**Rps19, 40S ribosomal protein S19-like protein, Cricetulus griseus [A0A061HVT8]**

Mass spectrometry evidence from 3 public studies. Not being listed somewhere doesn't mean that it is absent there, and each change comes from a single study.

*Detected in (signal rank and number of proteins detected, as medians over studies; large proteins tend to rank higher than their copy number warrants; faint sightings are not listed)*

- CHO-K1 cells  rank 50 of 820 (2 studies, 24 to 77)
- CHO cells  rank 79 of 1100 (1 study)

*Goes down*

- CHO-K1 cells from 2 L bioreactor fed-batch cultivations | day 7 vs day 3 of fed-batch cultivation | 1.6× (n=3)